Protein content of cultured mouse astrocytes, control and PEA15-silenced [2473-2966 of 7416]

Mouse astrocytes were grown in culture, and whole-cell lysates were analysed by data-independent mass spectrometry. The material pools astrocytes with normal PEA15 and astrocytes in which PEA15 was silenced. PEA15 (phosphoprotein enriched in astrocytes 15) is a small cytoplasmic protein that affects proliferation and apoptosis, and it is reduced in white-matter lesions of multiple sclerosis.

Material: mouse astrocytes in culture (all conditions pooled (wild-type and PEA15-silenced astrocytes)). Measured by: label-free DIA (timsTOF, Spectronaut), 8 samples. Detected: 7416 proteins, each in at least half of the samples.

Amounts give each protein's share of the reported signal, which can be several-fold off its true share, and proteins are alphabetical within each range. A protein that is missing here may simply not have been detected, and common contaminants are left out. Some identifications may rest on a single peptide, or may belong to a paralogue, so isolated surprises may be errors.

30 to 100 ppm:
Aarsd1 (Alanyl-tRNA editing protein Aarsd1); Abca2 (ATP-binding cassette sub-family A member 2); Abcc4 (ATP-binding cassette sub-family C member 4); Abcf1 (ATP-binding cassette sub-family F member 1); Abhd6 (Monoacylglycerol lipase ABHD6); Ablim1 (Actin-binding LIM protein 1); Acbd5 (Acyl-CoA-binding domain-containing protein 5); Acot8 (Acyl-coenzyme A thioesterase 8); Acot9 (Acyl-coenzyme A thioesterase 9, mitochondrial); Acp6 (Lysophosphatidic acid phosphatase type 6); Acsl1 (Long-chain-fatty-acid--CoA ligase 1); Ada (Adenosine deaminase); Ago2 (Protein argonaute-2); Agpat1 (1-acyl-sn-glycerol-3-phosphate acyltransferase alpha).
Agpat3 (1-acyl-sn-glycerol-3-phosphate acyltransferase gamma); Ahi1 (Jouberin); Alkbh3 (Alpha-ketoglutarate-dependent dioxygenase alkB homolog 3); Ampd3 (AMP deaminase 3); Amt (Aminomethyltransferase, mitochondrial); Anapc4 (Anaphase-promoting complex subunit 4); Ankrd45 (Ankyrin repeat domain-containing protein 45); Anks1a (Ankyrin repeat and SAM domain-containing protein 1A); Ano6 (Anoctamin-6); Ap3d1 (AP-3 complex subunit delta-1); Apba2 (Amyloid-beta A4 precursor protein-binding family A member 2); Apbb1ip (Amyloid beta A4 precursor protein-binding family B member 1-interacting protein); Arf2 (ADP-ribosylation factor 2); Arfgef2 (Brefeldin A-inhibited guanine nucleotide-exchange protein 2).
Arhgap25 (Rho GTPase-activating protein 25); Arhgap35 (Rho GTPase-activating protein 35); Arhgef12 (Rho guanine nucleotide exchange factor 12); Atad1 (Outer mitochondrial transmembrane helix translocase); Atl2 (Atlastin-2); Atp5f1e (ATP synthase F(1) complex subunit epsilon, mitochondrial); Atp5mj (ATP synthase F(0) complex subunit j, mitochondrial); Atp6v0c (V-type proton ATPase 16 kDa proteolipid subunit c); Atp6v1c1 (V-type proton ATPase subunit C 1); Atp8a1 (Phospholipid-transporting ATPase IA); Atxn2 (Ataxin-2); Atxn2l (Ataxin-2-like protein); B3gat3 (Galactosylgalactosylxylosylprotein 3-beta-glucuronosyltransferase 3); Babam2 (BRISC and BRCA1-A complex member 2).
Bag2 (BAG family molecular chaperone regulator 2); Bag5 (BAG family molecular chaperone regulator 5); Bcas2 (Pre-mRNA-splicing factor SPF27); Bin1 (Myc box-dependent-interacting protein 1); Borcs6 (BLOC-1-related complex subunit 6); Brap (BRCA1-associated protein); Bzw2 (eIF5-mimic protein 1); Cacna2d1 (Voltage-dependent calcium channel subunit alpha-2/delta-1); Carm1 (Histone-arginine methyltransferase CARM1); Casp9 (Caspase-9); Cast (Calpastatin); Cbfb (Core-binding factor subunit beta); Cbr4 (3-oxoacyl-[acyl-carrier-protein] reductase); Cc2d1a (Coiled-coil and C2 domain-containing protein 1A).
Ccdc134 (Coiled-coil domain-containing protein 134); Ccdc50 (Coiled-coil domain-containing protein 50); Ccdc6 (Coiled-coil domain-containing protein 6); Cd14 (Monocyte differentiation antigen CD14); Cdc73 (Parafibromin); Cdk1 (Cyclin-dependent kinase 1); Celf1 (CUGBP Elav-like family member 1); Cep170 (Centrosomal protein of 170 kDa); Cfap161 (Cilia- and flagella-associated protein 161); Cfap418 (Cilia- and flagella-associated protein 418); Chaf1b (Chromatin assembly factor 1 subunit B); Chmp6 (Charged multivesicular body protein 6); Chuk (Inhibitor of nuclear factor kappa-B kinase subunit alpha); Ciao1 (Probable cytosolic iron-sulfur protein assembly protein CIAO1).
Clasp2 (CLIP-associating protein 2); Clint1 (Clathrin interactor 1); Clip1 (CAP-Gly domain-containing linker protein 1); Cnot11 (CCR4-NOT transcription complex subunit 11); Cnot9 (CCR4-NOT transcription complex subunit 9); Cobll1 (Cordon-bleu protein-like 1); Cog2 (Conserved oligomeric Golgi complex subunit 2); Col8a1 (Collagen alpha-1(VIII) chain); Commd3 (COMM domain-containing protein 3); Commd6 (COMM domain-containing protein 6); Coq8a (Atypical kinase COQ8A, mitochondrial); Cpe (Carboxypeptidase E); Cpsf1 (Cleavage and polyadenylation specificity factor subunit 1); Cpsf2 (Cleavage and polyadenylation specificity factor subunit 2).
Cpsf6 (Cleavage and polyadenylation specificity factor subunit 6); Crbn (Protein cereblon); Cryab (Alpha-crystallin B chain); Cryl1 (Lambda-crystallin homolog); Cst3 (Cystatin-C); Ctc1 (CST complex subunit CTC1); Ctsz (Cathepsin Z); Cul7 (Cullin-7); Cybc1 (Cytochrome b-245 chaperone 1); Cyp46a1 (Cholesterol 24-hydroxylase); Cyria (CYFIP-related Rac1 interactor A); Dag1 (Dystroglycan 1); Ddhd2 (Triacylglycerol hydrolase DDHD2); Ddi2 (Protein DDI1 homolog 2).
Dera (Deoxyribose-phosphate aldolase); Dgki (Diacylglycerol kinase iota); Diablo (Diablo IAP-binding mitochondrial protein); Dis3l2 (DIS3-like exonuclease 2); Dmac2l (ATP synthase subunit s, mitochondrial); Dmap1 (DNA methyltransferase 1-associated protein 1); Dnah1 (Dynein axonemal heavy chain 1); Dnajb11 (DnaJ homolog subfamily B member 11); Dnajb2 (DnaJ homolog subfamily B member 2); Dnajb4 (DnaJ homolog subfamily B member 4); Dnajc10 (DnaJ homolog subfamily C member 10); Dnajc9 (DnaJ homolog subfamily C member 9); Dnase2 (Deoxyribonuclease-2-alpha); Dnm3 (Dynamin-3).
Dnmt1 (DNA (cytosine-5)-methyltransferase 1); Dock11 (Dedicator of cytokinesis protein 11); Dock2 (Dedicator of cytokinesis protein 2); Dtna (Dystrobrevin alpha); Dtx3l (E3 ubiquitin-protein ligase DTX3L); Dus3l (tRNA-dihydrouridine(47) synthase [NAD(P)(+)]-like); Eif2ak2 (Interferon-induced, double-stranded RNA-activated protein kinase); Eif2b1 (Translation initiation factor eIF2B subunit alpha); Eif2b5 (Translation initiation factor eIF2B subunit epsilon); Eif3d (Eukaryotic translation initiation factor 3 subunit D); Eif3h (Eukaryotic translation initiation factor 3 subunit H); Eif5b (Eukaryotic translation initiation factor 5B); Elac2 (Zinc phosphodiesterase ELAC protein 2); Eml1 (Echinoderm microtubule-associated protein-like 1).
Eml4 (Echinoderm microtubule-associated protein-like 4); Enoph1 (Enolase-phosphatase E1); Entpd5 (Ectonucleoside triphosphate diphosphohydrolase 5); Epb41l5 (Band 4.1-like protein 5); Ergic3 (Endoplasmic reticulum-Golgi intermediate compartment protein 3); Ermp1 (Endoplasmic reticulum metallopeptidase 1); Esyt2 (Extended synaptotagmin-2); Exoc2 (Exocyst complex component 2); Exoc6b (Exocyst complex component 6B); Exosc1 (Exosome complex component CSL4); Exosc10 (Exosome complex component 10); Exosc8 (Exosome complex component RRP43); Extl3 (Exostosin-like 3); Faf1 (FAS-associated factor 1).
Fam177a1 (Protein FAM177A1); Fam91a1 (Protein FAM91A1); Fbl (rRNA 2'-O-methyltransferase fibrillarin); Fcgr1 (High affinity immunoglobulin gamma Fc receptor I); Fcho2 (F-BAR domain only protein 2); Fdft1 (Squalene synthase); Fgfr1 (Fibroblast growth factor receptor 1); Fibp (Acidic fibroblast growth factor intracellular-binding protein); Fkbp3 (Peptidyl-prolyl cis-trans isomerase FKBP3); Fkbp4 (Peptidyl-prolyl cis-trans isomerase FKBP4); Fmn2 (Formin-2); Fmnl1 (Formin-like protein 1); Fnbp1 (Formin-binding protein 1); Frg1 (Protein FRG1).
Fto (Alpha-ketoglutarate-dependent dioxygenase FTO); Fxr2 (RNA-binding protein FXR2); Fzd3 (Frizzled-3); Gabbr1 (Gamma-aminobutyric acid type B receptor subunit 1); Gadd45gip1 (Large ribosomal subunit protein mL64); Gak (Cyclin-G-associated kinase); Gapvd1 (GTPase-activating protein and VPS9 domain-containing protein 1); Gatm (Glycine amidinotransferase, mitochondrial); Gbp3 (Guanylate-binding protein 3); Gcdh (Glutaryl-CoA dehydrogenase, mitochondrial); Gfm2 (Ribosome-releasing factor 2, mitochondrial); Gga1 (ADP-ribosylation factor-binding protein GGA1); Gga2 (ADP-ribosylation factor-binding protein GGA2); Gid8 (Glucose-induced degradation protein 8 homolog).
Gja1 (Gap junction alpha-1 protein); Glmp (Glycosylated lysosomal membrane protein); Glyr1 (Cytokine-like nuclear factor N-PAC); Gmds (GDP-mannose 4,6 dehydratase); Gmip (GEM-interacting protein); Gopc (Golgi-associated PDZ and coiled-coil motif-containing protein); Gosr1 (Golgi SNAP receptor complex member 1); Gpt2 (Alanine aminotransferase 2); Grhpr (Glyoxylate reductase/hydroxypyruvate reductase); Grn (Progranulin); Grwd1 (Glutamate-rich WD repeat-containing protein 1); Gstz1 (Maleylacetoacetate isomerase); Gucy1b1 (Guanylate cyclase soluble subunit beta-1); Gulp1 (PTB domain-containing engulfment adapter protein 1).
Gvin1 (Interferon-induced very large GTPase 1); H2bc26/H2bu2 (Histone H2B type 3-B); Hat1 (Histone acetyltransferase type B catalytic subunit); Hax1 (HCLS1-associated protein X-1); Heatr3 (HEAT repeat-containing protein 3); Hebp1 (Heme-binding protein 1); Higd1a (HIG1 domain family member 1A, mitochondrial); Hip1 (Huntingtin-interacting protein 1); Hip1r (Huntingtin-interacting protein 1-related protein); Hmgcl (Hydroxymethylglutaryl-CoA lyase, mitochondrial); Hpdl (4-hydroxyphenylpyruvate dioxygenase-like protein); Hsd17b7 (3-keto-steroid reductase/17-beta-hydroxysteroid dehydrogenase 7); Hsdl2 (Hydroxysteroid dehydrogenase-like protein 2); Hspa1a (Heat shock 70 kDa protein 1A).
Htt (Huntingtin); Ids (Iduronate 2-sulfatase); Ifit1 (Antiviral innate immune response effector IFIT1); Ift46 (Intraflagellar transport protein 46 homolog); Ift57 (Intraflagellar transport protein 57 homolog); Igf2r (Cation-independent mannose-6-phosphate receptor); Igfbp5 (Insulin-like growth factor-binding protein 5); Ikbkb (Inhibitor of nuclear factor kappa-B kinase subunit beta); Inf2 (Inverted formin-2); Inpp5d (Phosphatidylinositol 3,4,5-trisphosphate 5-phosphatase 1); Inpp5k (Inositol polyphosphate 5-phosphatase K); Ints11 (Integrator complex subunit 11); Ipo8 (Importin-8); Ist1 (IST1 homolog).
Itpa (Inosine triphosphate pyrophosphatase); Itpr1 (Inositol 1,4,5-trisphosphate-gated calcium channel ITPR1); Jup (Junction plakoglobin); Kcnj10 (ATP-sensitive inward rectifier potassium channel 10); Kifbp (KIF-binding protein); Klc4 (Kinesin light chain 4); Kpna4 (Importin subunit alpha-3); Kras (GTPase KRas); Lamc1 (Laminin subunit gamma-1); Larp4b (La-related protein 4B); Ldlr (Low-density lipoprotein receptor); Lilrb4a (Leukocyte immunoglobulin-like receptor subfamily B member 4A); Lipa (Lysosomal acid lipase/cholesteryl ester hydrolase); Lrch4 (Leucine-rich repeat and calponin homology domain-containing protein 4).
Lrrc4b (Leucine-rich repeat-containing protein 4B); Lrrfip2 (Leucine-rich repeat flightless-interacting protein 2); LRWD1 (Leucine-rich repeat and WD repeat-containing protein 1); Lsm8 (U6 snRNA-associated Sm-like protein LSm8); Luc7l (Putative RNA-binding protein Luc7-like 1); Luc7l3 (Luc7-like protein 3); Lypla2 (Acyl-protein thioesterase 2); Lyz2 (Lysozyme C-2); Macrod1 (ADP-ribose glycohydrolase MACROD1); Map3k2 (Mitogen-activated protein kinase kinase kinase 2); Mark3 (MAP/microtubule affinity-regulating kinase 3); Mars2 (Methionine--tRNA ligase, mitochondrial); Mbnl2 (Muscleblind-like protein 2); Mcrip1 (Mapk-regulated corepressor-interacting protein 1).
Memo1 (Protein MEMO1); Mgme1 (Mitochondrial genome maintenance exonuclease 1); Micos13 (MICOS complex subunit MIC13); Micu1 (Calcium uptake protein 1, mitochondrial); Minpp1 (Multiple inositol polyphosphate phosphatase 1); Mocs2 (Molybdopterin synthase sulfur carrier subunit); Mospd2 (Motile sperm domain-containing protein 2); Mov10 (Putative helicase MOV-10); Mrpl1 (Large ribosomal subunit protein uL1m); Mrpl17 (Large ribosomal subunit protein bL17m); Mrpl46 (Large ribosomal subunit protein mL46); Mrpl9 (Large ribosomal subunit protein bL9m); Mrps18a (Large ribosomal subunit protein mL66); Mrps18b (Small ribosomal subunit protein mS40).
Mt2 (Metallothionein-2); Mtmr9 (Myotubularin-related protein 9); Mtss2 (Protein MTSS 2); Mvb12a (Multivesicular body subunit 12A); Mvk (Mevalonate kinase); Myo7a (Unconventional myosin-VIIa); Nagk (N-acetyl-D-glucosamine kinase); Ncapg2 (Condensin-2 complex subunit G2); Ncbp1 (Nuclear cap-binding protein subunit 1); Ncdn (Neurochondrin); Ncf1 (Neutrophil cytosol factor 1); Ncf4 (Neutrophil cytosol factor 4); Ncln (BOS complex subunit NCLN); Ndufa7 (NADH dehydrogenase [ubiquinone] 1 alpha subcomplex subunit 7).
Ndufb2 (NADH dehydrogenase [ubiquinone] 1 beta subcomplex subunit 2, mitochondrial); Nelfa (Negative elongation factor A); Nhlrc2 (NHL repeat-containing protein 2); Nipsnap2 (Protein NipSnap homolog 2); Nipsnap3b (Protein NipSnap homolog 3B); Nisch (Nischarin); Nktr (NK-tumor recognition protein); Nme3 (Nucleoside diphosphate kinase 3); Nmi (N-myc-interactor); Npas3 (Neuronal PAS domain-containing protein 3); Npepl1 (Probable aminopeptidase NPEPL1); Npr2 (Atrial natriuretic peptide receptor 2); Ntpcr (Cancer-related nucleoside-triphosphatase homolog); Nub1 (NEDD8 ultimate buster 1).
Nudt10/Nudt11 (Diphosphoinositol polyphosphate phosphohydrolase 3-alpha); Nudt5 (ADP-sugar pyrophosphatase); Numa1 (Nuclear mitotic apparatus protein 1); Nup107 (Nuclear pore complex protein Nup107); Nup160 (Nuclear pore complex protein Nup160); Nup188 (Nucleoporin NUP188); Nup43 (Nucleoporin Nup43); Nup62 (Nuclear pore glycoprotein p62); Nxf1 (Nuclear RNA export factor 1); Ogfr (Opioid growth factor receptor); Osbpl5 (Oxysterol-binding protein-related protein 5); Padi2 (Protein-arginine deiminase type-2); Pald1 (Paladin); Papss1 (Bifunctional 3'-phosphoadenosine 5'-phosphosulfate synthase 1).
Parp9 (Protein mono-ADP-ribosyltransferase PARP9); Pars2 (Probable proline--tRNA ligase, mitochondrial); Pcmt1 (Protein-L-isoaspartate(D-aspartate) O-methyltransferase); Pds5a (Sister chromatid cohesion protein PDS5 homolog A); Pds5b (Sister chromatid cohesion protein PDS5 homolog B); Pdzd11 (PDZ domain-containing protein 11); Pelp1 (Proline-, glutamic acid- and leucine-rich protein 1); Pgap1 (GPI inositol-deacylase); Phf5a (PHD finger-like domain-containing protein 5A); Phldb2 (Pleckstrin homology-like domain family B member 2); Phyh (Phytanoyl-CoA dioxygenase, peroxisomal); Pi4ka (Phosphatidylinositol 4-kinase alpha); Pigs (GPI-anchor transamidase component PIGS); Pitpna (Phosphatidylinositol transfer protein alpha isoform).
Pitpnm1 (Membrane-associated phosphatidylinositol transfer protein 1); Pkn2 (Serine/threonine-protein kinase N2); Plek (Pleckstrin); Plekho2 (Pleckstrin homology domain-containing family O member 2); Plp2 (Proteolipid protein 2); Plxnc1 (Plexin-C1); Pnkp (Bifunctional polynucleotide phosphatase/kinase); Pofut2 (GDP-fucose protein O-fucosyltransferase 2); Poglut3 (Protein O-glucosyltransferase 3); Pogz (Pogo transposable element with ZNF domain); Polr2b (DNA-directed RNA polymerase II subunit RPB2); Ppfibp1 (Liprin-beta-1); Ppip5k2 (Inositol hexakisphosphate and diphosphoinositol-pentakisphosphate kinase 2); Ppm1f (Protein phosphatase 1F).
Ppp1r21 (Protein phosphatase 1 regulatory subunit 21); Ppp4r1 (Serine/threonine-protein phosphatase 4 regulatory subunit 1); Ppp4r2 (Serine/threonine-protein phosphatase 4 regulatory subunit 2); Ppp6r3 (Serine/threonine-protein phosphatase 6 regulatory subunit 3); Ppwd1 (Peptidylprolyl isomerase domain and WD repeat-containing protein 1); Prcp (Lysosomal Pro-X carboxypeptidase); Prex1 (Phosphatidylinositol 3,4,5-trisphosphate-dependent Rac exchanger 1 protein); Prkca (Protein kinase C alpha type); Prkcb (Protein kinase C beta type); Prkci (Protein kinase C iota type); Prkra (Interferon-inducible double-stranded RNA-dependent protein kinase activator A); Prpf38b (Pre-mRNA-splicing factor 38B); Prpf40a (Pre-mRNA-processing factor 40 homolog A); Psmb6 (Proteasome subunit beta type-6).
Psme3ip1 (PSME3-interacting protein); Psmf1 (Proteasome inhibitor PI31 subunit); Ptgr1 (Prostaglandin reductase 1); Ptk2b (Protein-tyrosine kinase 2-beta); Ptpn11 (Tyrosine-protein phosphatase non-receptor type 11); Ptprf (Receptor-type tyrosine-protein phosphatase F); Ptprz1 (Receptor-type tyrosine-protein phosphatase zeta); Pus7 (Pseudouridylate synthase 7 homolog); Pwp2 (Periodic tryptophan protein 2 homolog); Q3TQI7 (Splicing factor C9orf78 homolog); Rab6b (Ras-related protein Rab-6B); Rab9a (Ras-related protein Rab-9A); Rabep2 (Rab GTPase-binding effector protein 2); Rars2 (Probable arginine--tRNA ligase, mitochondrial).
Rbbp7 (Histone-binding protein RBBP7); Rbms2 (RNA-binding motif, single-stranded-interacting protein 2); Rbmxl1 (RNA binding motif protein, X-linked-like-1); Rdh10 (Retinol dehydrogenase 10); REFSEQ:XP_092267; Rela (Transcription factor p65); Relch (RAB11-binding protein RELCH); Rexo2 (Oligoribonuclease, mitochondrial); Ric8a (Chaperone Ric-8A); Rigi (Antiviral innate immune response receptor RIG-I); Rin1 (Ras and Rab interactor 1); Rnf114 (E3 ubiquitin-protein ligase RNF114); Rnf115 (E3 ubiquitin-protein ligase RNF115); Rnf2 (E3 ubiquitin-protein ligase RING2).
Rpl13a (Large ribosomal subunit protein uL13); Rpl35a (Large ribosomal subunit protein eL33); Rpl36 (Large ribosomal subunit protein eL36); Rpl37a (Large ribosomal subunit protein eL43); Rps6ka3 (Ribosomal protein S6 kinase alpha-3); Rptor (Regulatory-associated protein of mTOR); Rrm1 (Ribonucleoside-diphosphate reductase large subunit); Rrs1 (Ribosome biogenesis regulatory protein homolog); Sae1 (SUMO-activating enzyme subunit 1); Safb (Scaffold attachment factor B1); Scamp3 (Secretory carrier-associated membrane protein 3); Scfd2 (Sec1 family domain-containing protein 2); Scyl2 (SCY1-like protein 2); Sdhc (Succinate dehydrogenase cytochrome b560 subunit, mitochondrial).
Sec16a (Protein transport protein Sec16A); Secisbp2l (Selenocysteine insertion sequence-binding protein 2-like); Serbp1 (SERPINE1 mRNA-binding protein 1); Setd7 (Histone-lysine N-methyltransferase SETD7); Sh3glb2 (Endophilin-B2); Sh3pxd2b (SH3 and PX domain-containing protein 2B); Skic8 (Superkiller complex protein 8); Slc12a2 (Solute carrier family 12 member 2); Slc25a22 (Mitochondrial glutamate carrier 1); Slc25a24 (Mitochondrial adenyl nucleotide antiporter SLC25A24); Slc39a10 (Zinc transporter ZIP10); Slc4a8 (Electroneutral sodium bicarbonate exchanger 1); Smarca2 (SWI/SNF-related matrix-associated actin-dependent regulator of chromatin subfamily A member 2); Smg9 (Nonsense-mediated mRNA decay factor SMG9).
Smu1 (WD40 repeat-containing protein SMU1); Snrpa (U1 small nuclear ribonucleoprotein A); Snrpc (U1 small nuclear ribonucleoprotein C); Snx24 (Sorting nexin-24); Soat1 (Sterol O-acyltransferase 1); Sos1 (Son of sevenless homolog 1); Spa17 (Sperm surface protein Sp17); Spag9 (C-Jun-amino-terminal kinase-interacting protein 4); Specc1 (Cytospin-B); Specc1l (Cytospin-A); Srpk2 (SRSF protein kinase 2); Srrm1 (Serine/arginine repetitive matrix protein 1); Stambp (STAM-binding protein); Stard10 (START domain-containing protein 10).
Steep1 (STING ER exit protein); Sting1 (Stimulator of interferon genes protein); Stk38 (Serine/threonine-protein kinase 38); Sts (Steryl-sulfatase); Stx6 (Syntaxin-6); Stxbp2 (Syntaxin-binding protein 2); Stxbp4 (Syntaxin-binding protein 4); Sun2 (SUN domain-containing protein 2); Syk (Tyrosine-protein kinase SYK); Synpo2 (Synaptopodin-2); Taok1 (Serine/threonine-protein kinase TAO1); Taok3 (Serine/threonine-protein kinase TAO3); Tbc1d13 (TBC1 domain family member 13); Tbc1d15 (TBC1 domain family member 15).
Tbcd (Tubulin-specific chaperone D); Tbl1x (F-box-like/WD repeat-containing protein TBL1X); Tbl3 (Transducin beta-like protein 3); Tcea1 (Transcription elongation factor A protein 1); Tefm (Transcription elongation factor, mitochondrial); Tfcp2 (Alpha-globin transcription factor CP2); Thnsl2 (Threonine synthase-like 2); Thoc3 (THO complex subunit 3); Thumpd3 (tRNA (guanine(6)-N(2))-methyltransferase THUMP3); Timm22 (Mitochondrial import inner membrane translocase subunit Tim22); Timm50 (Mitochondrial import inner membrane translocase subunit TIM50); Tlr7 (Toll-like receptor 7); Tm9sf1 (Transmembrane 9 superfamily member 1); Tm9sf4 (Transmembrane 9 superfamily member 4).
Tmed4 (Transmembrane emp24 domain-containing protein 4); Tmem106a (Transmembrane protein 106A); Tmem214 (Transmembrane protein 214); Tmem68 (DGAT1/2-independent enzyme synthesizing storage lipids); Tmem87a (Transmembrane protein 87A); Tor1b (Torsin-1B); Tpd52 (Tumor protein D52); Tpd52l2 (Tumor protein D54); Traf6 (TNF receptor-associated factor 6); Trim32 (E3 ubiquitin-protein ligase TRIM32); Trim59 (Tripartite motif-containing protein 59); Trmt5 (tRNA (guanine(37)-N(1))-methyltransferase); Tsc22d1 (TSC22 domain family protein 1); Tsg101 (Tumor susceptibility gene 101 protein).
Tspan15 (Tetraspanin-15); Tspan9 (Tetraspanin-9); Tspo (Translocator protein); Tuba4a (Tubulin alpha-4A chain); Txlna (Alpha-taxilin); Txnip (Thioredoxin-interacting protein); Txnrd1 (Thioredoxin reductase 1, cytoplasmic); Txnrd2 (Thioredoxin reductase 2, mitochondrial); U2surp (U2 snRNP-associated SURP motif-containing protein); Uaca (Uveal autoantigen with coiled-coil domains and ankyrin repeats); Ubac2 (Ubiquitin-associated domain-containing protein 2); Ubap2l (Ubiquitin-associated protein 2-like); Ube2e1 (Ubiquitin-conjugating enzyme E2 E1); Ube2e3 (Ubiquitin-conjugating enzyme E2 E3).
Ube2r2 (Ubiquitin-conjugating enzyme E2 R2); Ube2v2 (Ubiquitin-conjugating enzyme E2 variant 2); Ube3b (Ubiquitin-protein ligase E3B); Ubp1 (Upstream-binding protein 1); Ubtf (Nucleolar transcription factor 1); Ufc1 (Ubiquitin-fold modifier-conjugating enzyme 1); Unc119 (Protein unc-119 homolog A); Unc119b (Protein unc-119 homolog B); Upp1 (Uridine phosphorylase 1); Uqcc1 (Ubiquinol-cytochrome c reductase complex assembly factor 1); Usp24 (Ubiquitin carboxyl-terminal hydrolase 24); Usp4 (Ubiquitin carboxyl-terminal hydrolase 4); Vav1 (Proto-oncogene vav); Vps13c (Intermembrane lipid transfer protein VPS13C).
Vps37b (Vacuolar protein sorting-associated protein 37B); Vps41 (Vacuolar protein sorting-associated protein 41 homolog); Wdr13 (WD repeat-containing protein 13); Wdr43 (WD repeat-containing protein 43); Wdr48 (WD repeat-containing protein 48); Wdr5 (WD repeat-containing protein 5); Wdr54 (WD repeat-containing protein 54); Wipi2 (WD repeat domain phosphoinositide-interacting protein 2); Xab2 (Pre-mRNA-splicing factor SYF1); Xpot (Exportin-T); Xrcc6 (X-ray repair cross-complementing protein 6); Ybx3 (Y-box-binding protein 3); Yipf5 (Protein YIPF5); Zbtb20 (Zinc finger and BTB domain-containing protein 20).
Zc3h15 (Zinc finger CCCH domain-containing protein 15); Zfr (Zinc finger RNA-binding protein); Zmpste24 (CAAX prenyl protease 1 homolog); Znfx1 (NFX1-type zinc finger-containing protein 1).